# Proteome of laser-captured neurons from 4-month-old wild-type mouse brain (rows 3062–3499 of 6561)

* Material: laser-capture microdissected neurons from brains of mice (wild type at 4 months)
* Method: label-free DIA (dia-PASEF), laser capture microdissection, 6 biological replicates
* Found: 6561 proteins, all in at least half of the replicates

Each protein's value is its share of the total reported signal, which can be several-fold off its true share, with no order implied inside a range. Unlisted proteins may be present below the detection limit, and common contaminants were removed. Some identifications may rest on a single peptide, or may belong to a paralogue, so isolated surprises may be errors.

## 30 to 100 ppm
2310061I04Rik (2310061I04Rik protein) [B8JJ66]; 2410002F23Rik (RIKEN cDNA 2410002F23 gene) [Q3TE80]; Abca5 (Cholesterol transporter ABCA5) [Q8K448]; Abhd11 (sn-1-specific diacylglycerol lipase ABHD11) [Q8K4F5]; Abhd4 ((Lyso)-N-acylphosphatidylethanolamine lipase) [Q8VD66]; Abraxas2 (BRISC complex subunit Abraxas 2) [Q3TCJ1]; Acaca (Acetyl-CoA carboxylase 1) [Q5SWU9]; Acads (Short-chain specific acyl-CoA dehydrogenase, mitochondrial) [Q07417]; Acbd6 (Acyl-CoA-binding domain-containing protein 6) [Q9D061]; Acvr1b (Activin receptor type-1B) [Q61271]; Acvr1c (Activin receptor type-1C) [Q8K348]; Adap1 (ArfGAP with dual PH domains 1) [E9PY16]; Adck1 (AarF domain-containing protein kinase 1) [Q9D0L4]; Ago3 (Protein argonaute-3) [Q8CJF9]; Agpat4 (1-acyl-sn-glycerol-3-phosphate acyltransferase delta) [Q8K4X7]; Agpat5 (1-acyl-sn-glycerol-3-phosphate acyltransferase epsilon) [Q9D1E8]; Ahi1 (Jouberin) [Q8K3E5]; Ahnak (AHNAK nucleoprotein) [E9Q616]; Akt3 (RAC-gamma serine/threonine-protein kinase) [Q9WUA6]; Aldh4a1 (Delta-1-pyrroline-5-carboxylate dehydrogenase, mitochondrial) [Q8CHT0]; Alg5 (Dolichyl-phosphate beta-glucosyltransferase) [Q9DB25]; Ankmy2 (Ankyrin repeat and MYND domain-containing protein 2) [Q3TPE9].
Anxa3 (Annexin A3) [O35639]; App (Amyloid-beta precursor protein) [P12023]; Arf4 (ADP-ribosylation factor 4) [P61750]; Arfip1 (Arfaptin-1) [G5E8V9]; Arhgap35 (Rho GTPase-activating protein 35) [Q91YM2]; Arhgef1 (Rho guanine nucleotide exchange factor 1) [Q61210]; Arhgef12 (Rho guanine nucleotide exchange factor 12) [Q8R4H2]; Armc10 (Armadillo repeat-containing protein 10) [Q9D0L7]; Armt1 (Damage-control phosphatase ARMT1) [A6H630]; Arrb1 (Beta-arrestin-1) [Q8BWG8]; Asap2 (Arf-GAP with SH3 domain, ANK repeat and PH domain-containing protein 2) [Q7SIG6]; B4gat1 (Beta-1,4-glucuronyltransferase 1) [Q8BWP8]; Bag2 (BAG family molecular chaperone regulator 2) [Q91YN9]; Bcap29 (B-cell receptor-associated protein 29) [Q61334]; Bcap31 (B-cell receptor-associated protein 31) [Q61335]; Bcar1 (Breast cancer anti-estrogen resistance protein 1) [Q61140]; Bcl11a (BCL11 transcription factor A) [Q9QYE3]; Bcl2l13 (Bcl-2-like protein 13) [P59017]; Bet1 (BET1 homolog) [O35623]; Bltp3b (Bridge-like lipid transfer protein family member 3B) [A2RSJ4]; Bpnt1 (3'(2'),5'-bisphosphate nucleotidase 1) [A0A1B0GRV0]; Brap (BRCA1-associated protein) [Q99MP8].
Brd4 (Bromodomain-containing protein 4) [Q9ESU6]; Brinp2 (BMP/retinoic acid-inducible neural-specific protein 2) [Q6DFY8]; Brsk1 (Serine/threonine-protein kinase BRSK1) [Q5RJI5]; Brwd1 (Bromodomain and WD repeat-containing protein 1) [Q921C3]; Ca4 (Carbonic anhydrase 4) [Q64444]; Camsap1 (Calmodulin-regulated spectrin-associated protein 1) [A2AHC3]; Castor2 (Cytosolic arginine sensor for mTORC1 subunit 2) [Q8CAB8]; Cbarp (Voltage-dependent calcium channel beta subunit-associated regulatory protein) [Q66L44]; Cbl (E3 ubiquitin-protein ligase CBL) [P22682]; Cc2d1a (Coiled-coil and C2 domain-containing protein 1A) [Q8K1A6]; Ccdc136 (Coiled-coil domain containing 136) [E9QP94]; Ccdc22 (Coiled-coil domain-containing protein 22) [Q9JIG7]; Cd2bp2 (CD2 antigen cytoplasmic tail-binding protein 2) [Q9CWK3]; Cd81 (CD81 antigen) [P35762]; Cdc23 (Cell division cycle protein 23 homolog) [Q8BGZ4]; Cdc42bpa (Serine/threonine-protein kinase MRCK alpha) [Q3UU96]; Cdh8 (Cadherin-8) [P97291]; Celsr2 (Cadherin EGF LAG seven-pass G-type receptor 2) [Q9R0M0]; Chat (Choline O-acetyltransferase) [Q03059]; Chchd2 (Coiled-coil-helix-coiled-coil-helix domain-containing protein 2) [Q9D1L0]; Chid1 (Chitinase domain-containing protein 1) [Q922Q9]; Chmp4b (Charged multivesicular body protein 4b) [Q9D8B3].
Chpt1 (Cholinephosphotransferase 1) [Q8C025]; Clcn2 (Chloride channel protein 2) [Q9R0A1]; Cmtm4 (CKLF-like MARVEL transmembrane domain-containing protein 4) [Q8CJ61]; Cmtr1 (Cap-specific mRNA (nucleoside-2'-O-)-methyltransferase 1) [Q9DBC3]; Cnnm2 (Metal transporter CNNM2) [Q3TWN3]; Cnot3 (CCR4-NOT transcription complex subunit 3) [Q8K0V4]; Cntn4 (Contactin-4) [Q69Z26]; Cog2 (Conserved oligomeric Golgi complex subunit 2) [Q921L5]; Cog5 (Conserved oligomeric Golgi complex subunit 5) [Q8C0L8]; Cog6 (Conserved oligomeric Golgi complex subunit 6) [Q8R3I3]; Commd2 (COMM domain-containing protein 2) [Q8BXC6]; Coq3 (Ubiquinone biosynthesis O-methyltransferase, mitochondrial) [Q8BMS4]; Cpne9 (Copine-9) [Q1RLL3]; Cpsf4 (Cleavage and polyadenylation specificity factor subunit 4) [Q8BQZ5]; Cpsf7 (Cleavage and polyadenylation specificity factor subunit 7) [Q8BTV2]; Cpt2 (Carnitine O-palmitoyltransferase 2, mitochondrial) [P52825]; Cr1l (Complement component receptor 1-like protein) [Q64735]; Creb1 (Cyclic AMP-responsive element-binding protein 1) [Q01147]; Crkl (Crk-like protein) [P47941]; Crtc1 (CREB-regulated transcription coactivator 1) [Q68ED7]; Csnk1g2 (Casein kinase I isoform gamma-2) [Q8BVP5]; Csnk1g3 (Casein kinase I isoform gamma-3) [Q8C4X2].
Cstpp1 (Centriolar satellite-associated tubulin polyglutamylase complex regulator 1) [Q8BHR8]; Ctnnbl1 (Beta-catenin-like protein 1) [Q9CWL8]; Cygb (Cytoglobin) [Q9CX80]; Cyp51a1 (Lanosterol 14-alpha demethylase) [Q8K0C4]; Cyth3 (Cytohesin-3) [O08967]; D17h6s53e (Uncharacterized protein C6orf47 homolog) [Q9Z1R4]; Dapk3 (Death-associated protein kinase 3) [O54784]; Dcakd (Dephospho-CoA kinase domain-containing protein) [Q8BHC4]; Dcun1d2 (DCN1-like protein 2) [Q8BZJ7]; Dcun1d3 (DCN1-like protein 3) [Q8K0V2]; Dgkg (Diacylglycerol kinase gamma) [Q91WG7]; Dhrs7b (Dehydrogenase/reductase SDR family member 7B) [Q99J47]; Dhx57 (Putative ATP-dependent RNA helicase DHX57) [Q6P5D3]; Diaph1 (Protein diaphanous homolog 1) [O08808]; Dkc1 (H/ACA ribonucleoprotein complex subunit DKC1) [Q9ESX5]; Dnaja4 (DnaJ homolog subfamily A member 4) [Q9JMC3]; Dnajb14 (DnaJ homolog subfamily B member 14) [Q149L6]; Dnajb2 (DnaJ homolog subfamily B member 2) [Q9QYI5]; Dnajb5 (DnaJ homolog subfamily B member 5) [O89114]; Dnajc16 (DnaJ homolog subfamily C member 16) [Q80TN4]; Dnajc7 (DnaJ homolog subfamily C member 7) [Q9QYI3]; Dpp8 (Dipeptidyl peptidase 8) [Q80YA7].
Dpy19l1 (Protein C-mannosyl-transferase DPY19L1) [A6X919]; Ecpas (Proteasome adapter and scaffold protein ECM29) [Q6PDI5]; Epha7 (Ephrin type-A receptor 7) [Q61772]; Epn2 (Epsin-2) [Q8CHU3]; Erbin (Erbin) [Q80TH2]; Erg28 (Ergosterol biosynthetic protein 28 homolog) [Q9ERY9]; Ermn (Ermin) [Q5EBJ4]; Ero1a (ERO1-like protein alpha) [Q8R180]; Exoc6 (Exocyst complex component 6) [Q8R313]; Extl2 (Exostosin-like 2) [Q9ES89]; Ezr (Ezrin) [P26040]; F13a1 (Coagulation factor XIII A chain) [Q8BH61]; Fabp7 (Fatty acid-binding protein, brain) [P51880]; Fam169a (Soluble lamin-associated protein of 75 kDa) [Q5XG69]; Fam171b (Protein FAM171B) [Q14CH0]; Fam20b (Glycosaminoglycan xylosylkinase) [Q8VCS3]; Fbll1 (RNA 2'-O-methyltransferase FBLL1) [Q80WS3]; Fbxl18 (F-box and leucine-rich repeat protein 18) [E9PYR1]; Fbxo6 (F-box only protein 6) [Q9QZN4]; Fer (Tyrosine-protein kinase Fer) [P70451]; Ferry3 (FERRY endosomal RAB5 effector complex subunit 3) [Q91YN0]; Fhl1 (Four and a half LIM domains protein 1) [P97447].
Flrt2 (Leucine-rich repeat transmembrane protein FLRT2) [Q8BLU0]; Foxk1 (Forkhead box protein K1) [P42128]; Fryl (FRY like transcription coactivator) [F8VQ05]; Fsd1 (Fibronectin type III and SPRY domain-containing protein 1) [Q7TPM6]; Fundc2 (FUN14 domain-containing protein 2) [Q9D6K8]; Gabra4 (Gamma-aminobutyric acid receptor subunit alpha-4) [Q9D6F4]; Gatm (Glycine amidinotransferase, mitochondrial) [Q9D964]; Gcc1 (GRIP and coiled-coil domain-containing protein 1) [Q9D4H2]; Gdpd5 (Glycerophosphodiester phosphodiesterase domain-containing protein 5) [Q640M6]; Gid8 (Glucose-induced degradation protein 8 homolog) [Q9D7M1]; Git2 (ARF GTPase-activating protein GIT2) [Q9JLQ2]; Glmn (Glomulin) [Q8BZM1]; Gltp (Glycolipid transfer protein) [Q9JL62]; Gmpr (GMP reductase 1) [Q9DCZ1]; Gnl3l (Guanine nucleotide-binding protein-like 3-like protein) [Q6PGG6]; Gnpda1 (Glucosamine-6-phosphate deaminase 1) [O88958]; Golga4 (Golgin subfamily A member 4) [Q91VW5]; Golga5 (Golgin subfamily A member 5) [Q9QYE6]; Golm2 (Protein GOLM2) [Q6P2L7]; Golt1b (Vesicle transport protein GOT1B) [Q9CR60]; Gopc (Golgi-associated PDZ and coiled-coil motif-containing protein) [Q8BH60]; Gorasp2 (Golgi reassembly-stacking protein 2) [Q99JX3].
Gosr1 (Golgi SNAP receptor complex member 1) [O88630]; Grm1 (Metabotropic glutamate receptor 1) [P97772]; Gstm7 (Glutathione S-transferase Mu 7) [Q80W21]; Gstz1 (Maleylacetoacetate isomerase) [Q9WVL0]; Gucy1a1 (Guanylate cyclase soluble subunit alpha-1) [Q9ERL9]; H3c1 (Histone H3.1) [P68433]; Hax1 (HCLS1-associated protein X-1) [O35387]; Hccs (Holocytochrome c-type synthase) [P53702]; Hdgfl3 (Hepatoma-derived growth factor-related protein 3) [Q9JMG7]; Hdhd5 (Haloacid dehalogenase-like hydrolase domain-containing 5) [Q91WM2]; Hectd1 (E3 ubiquitin-protein ligase HECTD1) [Q69ZR2]; Hectd3 (E3 ubiquitin-protein ligase HECTD3) [Q3U487]; Herc3 (Hect domain and RLD 3) [A6H6S0]; Hip1 (Huntingtin-interacting protein 1) [Q8VD75]; Hmgcs2 (Hydroxymethylglutaryl-CoA synthase, mitochondrial) [P54869]; Hsd17b11 (Estradiol 17-beta-dehydrogenase 11) [Q9EQ06]; Hsd17b8 ((3R)-3-hydroxyacyl-CoA dehydrogenase) [P50171]; Ica1 (Islet cell autoantigen 1) [P97411]; Ide (Insulin-degrading enzyme) [Q9JHR7]; Igbp1 (Immunoglobulin-binding protein 1) [Q61249]; Ighv1-18 (Immunoglobulin heavy variable V1-18) [A0A0A6YXN4]; Inpp5j (Phosphatidylinositol 4,5-bisphosphate 5-phosphatase A) [P59644].
Irgm1 (Immunity-related GTPase family M protein 1) [Q60766]; Itfg1 (T-cell immunomodulatory protein) [Q99KW9]; Itgb8 (Integrin beta-8) [Q0VBD0]; Itpk1 (Inositol-tetrakisphosphate 1-kinase) [Q8BYN3]; Iws1 (Protein IWS1 homolog) [Q8C1D8]; Jup (Junction plakoglobin) [Q02257]; Katnal1 (Katanin p60 ATPase-containing subunit A-like 1) [Q8K0T4]; Kazn (Kazrin) [Q69ZS8]; Kcnc1 (Voltage-gated potassium channel KCNC1) [P15388]; Kcnd3 (A-type voltage-gated potassium channel KCND3) [Q9Z0V1]; Kcnf1 (Voltage-gated potassium channel regulatory subunit KCNF1) [Q7TSH7]; Kdelr1 (ER lumen protein-retaining receptor 1) [Q99JH8]; Kdm2a (Lysine-specific demethylase 2A) [P59997]; Kif13b (Kinesin family member 13B) [A0A286YCV9]; Ksr1 (Kinase suppressor of Ras 1) [Q61097]; Lamp2 (Lysosome-associated membrane glycoprotein 2) [P17047]; Las1l (Ribosomal biogenesis protein LAS1L) [A2BE28]; Leo1 (RNA polymerase-associated protein LEO1) [Q5XJE5]; Lingo2 (Leucine-rich repeat and immunoglobulin-like domain-containing nogo receptor-interacting protein 2) [Q3URE9]; Lmtk3 (Serine/threonine-protein kinase LMTK3) [Q5XJV6]; Lrba (Lipopolysaccharide-responsive and beige-like anchor protein) [Q9ESE1]; Lrrc4b (Leucine-rich repeat-containing protein 4B) [P0C192].
Lrrtm3 (Leucine-rich repeat transmembrane neuronal protein 3) [Q8BZ81]; Lzic (Protein LZIC) [Q8K3C3]; Man1a2 (Mannosyl-oligosaccharide 1,2-alpha-mannosidase IB) [P39098]; Man2c1 (Alpha-mannosidase 2C1) [Q91W89]; Mau2 (MAU2 chromatid cohesion factor homolog) [Q9D2X5]; Mcrip1 (Mapk-regulated corepressor-interacting protein 1) [Q3UGS4]; Mctp1 (Multiple C2 and transmembrane domain-containing protein 1) [E9PV86]; Me2 (NAD-dependent malic enzyme, mitochondrial) [Q99KE1]; Med30 (Mediator of RNA polymerase II transcription subunit 30) [Q9CQI9]; Mertk (Tyrosine-protein kinase Mer) [Q60805]; Mical3 ([F-actin]-monooxygenase MICAL3) [Q8CJ19]; Mios (GATOR2 complex protein MIOS) [Q8VE19]; Mkrn2 (E3 ubiquitin-protein ligase makorin-2) [Q9ERV1]; Mmp17 (Matrix metalloproteinase-17) [Q9R0S3]; Mras (Ras-related protein M-Ras) [O08989]; Mri1 (Methylthioribose-1-phosphate isomerase) [Q9CQT1]; Mrpl15 (Large ribosomal subunit protein uL15m) [Q9CPR5]; Mrpl16 (Large ribosomal subunit protein uL16m) [Q99N93]; Mrpl30 (Large ribosomal subunit protein uL30m) [Q9D7N6]; Mrpl50 (Large ribosomal subunit protein mL50) [Q8VDT9]; Mrpl51 (Large ribosomal subunit protein mL51) [Q9CPY1]; Mrpl53 (Large ribosomal subunit protein mL53) [Q9D1H8].
Mrps16 (Small ribosomal subunit protein bS16m) [Q9CPX7]; Mrps21 (Small ribosomal subunit protein bS21m) [P58059]; Mrps30 (Large ribosomal subunit protein mL65) [Q9D0G0]; Mrps33 (Small ribosomal subunit protein mS33) [Q9D2R8]; Mrs2 (Magnesium transporter MRS2 homolog, mitochondrial) [Q5NCE8]; Mrtfb (Myocardin-related transcription factor B) [P59759]; Msrb2 (Methionine-R-sulfoxide reductase B2, mitochondrial) [Q78J03]; Mtmr7 (Phosphatidylinositol-3-phosphate phosphatase MTMR7) [Q9Z2C9]; Naa50 (N-alpha-acetyltransferase 50) [Q6PGB6]; Nacad (NAC-alpha domain-containing protein 1) [Q5SWP3]; Nars2 (Asparaginyl-tRNA synthetase) [Q8BGV0]; Nav1 (Neuron navigator 1) [Q8CH77]; Ncbp2as2 (Ncbp2 antisense 2 (head to head)) [A0A0J9YTR2]; Ndufv3 (NADH:ubiquinone oxidoreductase core subunit V3) [Q3U422]; Nemf (Ribosome quality control complex subunit NEMF) [Q8CCP0]; Nenf (Neudesin) [Q9CQ45]; Neto2 (Neuropilin and tolloid-like protein 2) [Q8BNJ6]; Nit2 (Omega-amidase NIT2) [Q9JHW2]; Nmnat3 (Nicotinamide/nicotinic acid mononucleotide adenylyltransferase 3) [Q99JR6]; Nmral1 (NmrA-like family domain-containing protein 1) [Q8K2T1]; Nol9 (Polynucleotide 5'-hydroxyl-kinase NOL9) [Q3TZX8]; Nr2f1 (COUP transcription factor 1) [Q60632].
Nsmaf (Protein FAN) [O35242]; Nt5c3b (7-methylguanosine phosphate-specific 5'-nucleotidase) [Q3UFY7]; Nudcd1 (NudC domain-containing protein 1) [Q6PIP5]; Nudt10/Nudt11 (Diphosphoinositol polyphosphate phosphohydrolase 3-alpha) [P0C027]; Nudt2 (Bis(5'-nucleosyl)-tetraphosphatase [asymmetrical]) [P56380]; Nup155 (Nuclear pore complex protein Nup155) [Q99P88]; Nup98 (Nuclear pore complex protein Nup98-Nup96) [Q6PFD9]; Osbpl6 (Oxysterol-binding protein-related protein 6) [Q8BXR9]; Pam16 (Mitochondrial import inner membrane translocase subunit TIM16) [Q9CQV1]; Pank4 (4'-phosphopantetheine phosphatase) [Q80YV4]; Pcnp (PEST proteolytic signal-containing nuclear protein) [Q6P8I4]; Pcyox1 (Prenylcysteine oxidase 1) [Q9CQF9]; Pdcd5 (Programmed cell death protein 5) [P56812]; Pfdn4 (Prefoldin subunit 4) [E9Q6U4]; Phf5a (PHD finger-like domain-containing protein 5A) [P83870]; Phkg2 (Phosphorylase b kinase gamma catalytic chain, liver/testis isoform) [Q9DB30]; Phpt1 (14 kDa phosphohistidine phosphatase) [Q9DAK9]; Pisd (Phosphatidylserine decarboxylase proenzyme, mitochondrial) [Q8BSF4]; Pithd1 (PITH domain-containing protein 1) [Q8BWR2]; Pitpnm3 (Membrane-associated phosphatidylinositol transfer protein 3) [Q3UHE1]; Plcb4 (1-phosphatidylinositol 4,5-bisphosphate phosphodiesterase) [Q91UZ1]; Plekhg5 (Pleckstrin homology domain-containing family G member 5) [Q66T02].
Plgrkt (Plasminogen receptor (KT)) [Q9D3P8]; Plrg1 (Pleiotropic regulator 1) [Q922V4]; Pnma8b (PNMA family member 8B) [G3X9N3]; Pno1 (RNA-binding protein PNO1) [Q9CPS7]; Pnpla8 (Calcium-independent phospholipase A2-gamma) [Q8K1N1]; Pon2 (Serum paraoxonase/arylesterase 2) [Q62086]; Ppef2 (Serine/threonine-protein phosphatase with EF-hands 2) [O35385]; Ppip5k1 (Inositol hexakisphosphate and diphosphoinositol-pentakisphosphate kinase 1) [A2ARP1]; Ppm1b (protein-serine/threonine phosphatase) [Q5BKS2]; Ppp1r14a (Protein phosphatase 1 regulatory subunit 14A) [Q91VC7]; Ppp1r37 (Protein phosphatase 1 regulatory subunit 37) [Q8BKR5]; Ppp2r2d (Serine/threonine-protein phosphatase 2A 55 kDa regulatory subunit B delta isoform) [Q925E7]; Prkaa1 (5'-AMP-activated protein kinase catalytic subunit alpha-1) [Q5EG47]; Prkaa2 (5'-AMP-activated protein kinase catalytic subunit alpha-2) [Q8BRK8]; Prkra (Interferon-inducible double-stranded RNA-dependent protein kinase activator A) [Q9WTX2]; Prmt3 (Protein arginine N-methyltransferase 3) [Q922H1]; Prmt5 (Protein arginine N-methyltransferase 5) [Q8CIG8]; Prpf31 (U4/U6 small nuclear ribonucleoprotein Prp31) [Q8CCF0]; Psd2 (PH and SEC7 domain-containing protein 2) [Q6P1I6]; Psmb5 (Proteasome subunit beta type-5) [O55234]; Psmg1 (Proteasome assembly chaperone 1) [Q9JK23]; Pten (Phosphatidylinositol 3,4,5-trisphosphate 3-phosphatase and dual-specificity protein phosphatase PTEN) [O08586].
Ptp4a2 (Protein tyrosine phosphatase type IVA 2) [O70274]; Ptpn2 (Tyrosine-protein phosphatase non-receptor type 2) [Q06180]; Qrsl1 (Glutamyl-tRNA(Gln) amidotransferase subunit A, mitochondrial) [Q9CZN8]; Rab8a (Ras-related protein Rab-8A) [P55258]; Rab9a (Ras-related protein Rab-9A) [Q9R0M6]; Ranbp3 (Ran-binding protein 3) [Q9CT10]; Rapgefl1 (Rap guanine nucleotide exchange factor-like 1) [Q68EF8]; Rars2 (Probable arginine--tRNA ligase, mitochondrial) [Q3U186]; Rasgrf1 (Ras-specific guanine nucleotide-releasing factor 1) [P27671]; Rbm22 (Pre-mRNA-splicing factor RBM22) [Q8BHS3]; Rbm25 (RNA-binding protein 25) [B2RY56]; Rbm39 (RNA-binding protein 39) [Q8VH51]; Rcan2 (Calcipressin-2) [Q9JHG2]; Rgs14 (Regulator of G-protein signaling 14) [P97492]; Rgs20 (Regulator of G-protein signaling 20) [Q9QZB1]; Rims2 (Regulating synaptic membrane exocytosis 2) [D9HP81]; Rnf141 (RING finger protein 141) [Q99MB7]; Rnf170 (E3 ubiquitin-protein ligase RNF170) [Q8CBG9]; Rnf185 (E3 ubiquitin-protein ligase RNF185) [Q91YT2]; Rpa1 (Replication protein A 70 kDa DNA-binding subunit) [Q8VEE4]; Rps6ka2 (Ribosomal protein S6 kinase) [A0AAQ4VMY5]; Rrp12 (RRP12-like protein) [Q6P5B0].
Rundc3a (RUN domain-containing protein 3A) [O08576]; Rundc3b (RUN domain-containing protein 3B) [Q6PDC0]; S100b (Protein S100-B) [P50114]; Sar1a (Small COPII coat GTPase SAR1A) [P36536]; Sardh (Sarcosine dehydrogenase, mitochondrial) [Q99LB7]; Sbds (Ribosome maturation protein SBDS) [P70122]; Sbno1 (Protein strawberry notch homolog 1) [Q689Z5]; Scamp3 (Secretory carrier-associated membrane protein 3) [O35609]; Scg2 (Secretogranin-2) [Q03517]; Scn2a (Sodium channel protein type 2 subunit alpha) [B1AWN6]; Scn2b (Sodium channel regulatory subunit beta-2) [Q56A07]; Scoc (Short coiled-coil protein) [Q78YZ6]; Scrib (Protein scribble homolog) [Q80U72]; Sdcbp (Syntenin-1) [O08992]; Sdhaf2 (Succinate dehydrogenase assembly factor 2, mitochondrial) [Q8C6I2]; Sdr9c7 (Short-chain dehydrogenase/reductase family 9C member 7) [Q8K3P0]; Sec14l1 (SEC14-like protein 1) [A8Y5H7]; Sec24a (Protein transport protein Sec24A) [Q3U2P1]; Sec61b (Protein transport protein Sec61 subunit beta) [Q9CQS8]; Sec62 (Translocation protein SEC62) [Q8BU14]; Sel1l (Protein sel-1 homolog 1) [Q9Z2G6]; Selenof (Selenoprotein F) [Q9ERR7].
Sema4a (Semaphorin-4A) [Q62178]; Serpina3k [Serpina3k_D320N]; Serpinb1a (Leukocyte elastase inhibitor A) [Q9D154]; Serpinf2 (Alpha-2-antiplasmin) [Q61247]; Setd3 (Actin-histidine N-methyltransferase) [Q91WC0]; Setd7 (Histone-lysine N-methyltransferase SETD7) [Q8VHL1]; Sf3a2 (Splicing factor 3a, subunit 2) [G3UVU2]; Sf3b4 (Splicing factor 3B subunit 4) [Q8QZY9]; Sfxn4 (Sideroflexin-4) [Q925N1]; Sgsm3 (Small G protein signaling modulator 3) [Q8VCZ6]; Sh2d5 (SH2 domain-containing protein 5) [Q8JZW5]; Sh3kbp1 (SH3 domain-containing kinase-binding protein 1) [Q8R550]; Skic2 (Superkiller complex protein 2) [Q6NZR5]; Slc16a1 (Monocarboxylate transporter 1) [P53986]; Slc35b2 (Adenosine 3'-phospho 5'-phosphosulfate transporter 1) [Q91ZN5]; Slc38a3 (Sodium-coupled neutral amino acid transporter 3) [Q9DCP2]; Slc38a7 (Sodium-coupled neutral amino acid transporter 7) [Q8BWH0]; Slc39a12 (Zinc transporter ZIP12) [Q5FWH7]; Slc6a9 (Sodium- and chloride-dependent glycine transporter 1) [P28571]; Slc7a11 (Cystine/glutamate transporter) [Q9WTR6]; Slc9a7 (Sodium/hydrogen exchanger 7) [Q8BLV3]; Smarcal1 (SWI/SNF-related matrix-associated actin-dependent regulator of chromatin subfamily A-like protein 1) [Q8BJL0].
Smc1a (Structural maintenance of chromosomes protein 1A) [Q9CU62]; Smchd1 (Structural maintenance of chromosomes flexible hinge domain-containing protein 1) [Q6P5D8]; Smcr8 (Guanine nucleotide exchange protein SMCR8) [Q3UMB5]; Smg1 (Serine/threonine-protein kinase SMG1) [Q8BKX6]; Smg7 (Nonsense-mediated mRNA decay factor SMG7) [Q5RJH6]; Smpd1 (Sphingomyelin phosphodiesterase) [Q04519]; Snap29 (Synaptosomal-associated protein 29) [Q9ERB0]; Snrk (SNF-related serine/threonine-protein kinase) [Q8VDU5]; Sorcs3 (VPS10 domain-containing receptor SorCS3) [Q8VI51]; Sorl1 (Sortilin-related receptor) [O88307]; Sphkap (A-kinase anchor protein SPHKAP) [Q6NSW3]; Spin1 (Spindlin-1) [Q61142]; Spns1 (Protein spinster homolog 1) [Q8R0G7]; Srp14 (Signal recognition particle 14 kDa protein) [P16254]; Srp72 (Signal recognition particle subunit SRP72) [F8VQC1]; Srpra (Signal recognition particle receptor subunit alpha) [Q9DBG7]; Srprb (Signal recognition particle receptor subunit beta) [P47758]; Stat1 (Signal transducer and activator of transcription 1) [P42225]; Stk24 (Serine/threonine-protein kinase 24) [Q99KH8]; Stx5 (Syntaxin-5) [Q8K1E0]; Sun1 (SUN domain-containing protein 1) [Q9D666]; Sv2c (Synaptic vesicle glycoprotein 2C) [Q69ZS6].
Svop (Synaptic vesicle 2-related protein) [Q8BFT9]; Syt17 (Synaptotagmin-17) [Q920M7]; Tasor (Protein TASOR) [Q69ZR9]; Tbc1d15 (TBC1 domain family member 15) [Q9CXF4]; Tbcel (Tubulin-specific chaperone cofactor E-like protein) [Q8C5W3]; Tbl2 (Transducin beta-like protein 2) [Q9R099]; Tdrd7 (Tudor domain-containing protein 7) [Q8K1H1]; Tenm3 (Teneurin-3) [Q9WTS6]; Tesc (Calcineurin B homologous protein 3) [Q9JKL5]; Thoc1 (THO complex subunit 1) [Q8R3N6]; Thoc3 (THO complex subunit 3) [Q8VE80]; Tinagl1 (Tubulointerstitial nephritis antigen-like) [Q99JR5]; Tjp1 (Tight junction protein 1) [B9EHJ3]; Tkfc (Triokinase/FMN cyclase) [Q8VC30]; Tmed5 (Transmembrane emp24 domain-containing protein 5) [Q9CXE7]; Tmed8 (Protein TMED8) [Q3UHI4]; Tmem151a (Transmembrane protein 151A) [Q6GQT5]; Tmem263 (Transmembrane protein 263) [Q9DAM7]; Tmem30a (Cell cycle control protein 50A) [Q8VEK0]; Tmem38a (Trimeric intracellular cation channel type A) [Q3TMP8]; Tmem68 (DGAT1/2-independent enzyme synthesizing storage lipids) [Q9D850]; Tmem94 (Transmembrane protein 94) [Q7TSH8].
Tnpo2 (Transportin-2) [Q99LG2]; Tomm6 (Mitochondrial import receptor subunit TOM6 homolog) [Q9CQN3]; Tp53bp1 (TP53-binding protein 1) [P70399]; Tp53rkb (EKC/KEOPS complex subunit Tp53rkb) [Q99PW4]; Tpm4 (Tropomyosin alpha-4 chain) [Q6IRU2]; Tppp3 (Tubulin polymerization-promoting protein family member 3) [Q9CRB6]; Trappc10 (Trafficking protein particle complex subunit 10) [Q3TLI0]; Trappc6b (Trafficking protein particle complex subunit 6B) [Q9D289]; Trappc8 (Trafficking protein particle complex 8) [A0A286YCX6]; Trip12 (E3 ubiquitin-protein ligase TRIP12) [G5E870]; Trmt1 (tRNA (guanine(26)-N(2))-dimethyltransferase) [Q3TX08]; Tsfm (Elongation factor Ts, mitochondrial) [Q9CZR8]; Tspan9 (Tetraspanin-9) [Q8BJU2]; Tsr2 (Pre-rRNA-processing protein TSR2 homolog) [Q8C8T8]; Ttpal (Alpha-tocopherol transfer protein-like) [Q9D3D0]; U2af1 (Splicing factor U2AF 35 kDa subunit) [Q9D883]; Ube2q1 (Ubiquitin-conjugating enzyme E2 Q1) [Q7TSS2]; Ube4b (Ubiquitin conjugation factor E4 B) [Q9ES00]; Ubl7 (Ubiquitin-like protein 7) [Q91W67]; Ubp1 (Upstream-binding protein 1) [Q811S7]; uc008dlh.2 (Dlgap1 (from geneSymbol)); uc011zgv.2.
Uevld (Ubiquitin-conjugating enzyme E2 variant 3) [Q3U1V6]; Ugcg (Ceramide glucosyltransferase) [O88693]; Uqcc2 (Ubiquinol-cytochrome c reductase complex assembly factor 2) [Q9CQY6]; Uqcc5 (Ubiquinol-cytochrome c reductase complex assembly factor 5) [Q8C1Q6]; Urod (Uroporphyrinogen decarboxylase) [P70697]; Use1 (Vesicle transport protein USE1) [Q9CQ56]; Vac14 (Protein VAC14 homolog) [Q80WQ2]; Vcam1 (Vascular cell adhesion protein 1) [P29533]; Virma (Protein virilizer homolog) [A2AIV2]; Vps4b (Vacuolar protein sorting-associated protein 4B) [P46467]; Vps8 (Vacuolar protein sorting-associated protein 8 homolog) [Q0P5W1]; Vwa8 (von Willebrand factor A domain-containing protein 8) [Q8CC88]; Washc1 (WASH complex subunit 1) [Q8VDD8]; Wnk1 (Serine/threonine-protein kinase WNK1) [P83741]; Xpo5 (Exportin-5) [Q924C1]; Xrn1 (5'-3' exoribonuclease 1) [P97789]; Yipf3 (Protein YIPF3) [Q3UDR8]; Zdhhc20 (Palmitoyltransferase ZDHHC20) [Q5Y5T1]; Zyg11b (Protein zyg-11 homolog B) [Q3UFS0]; Zzef1 (Zinc finger ZZ-type and EF-hand domain-containing protein 1) [Q5SSH7].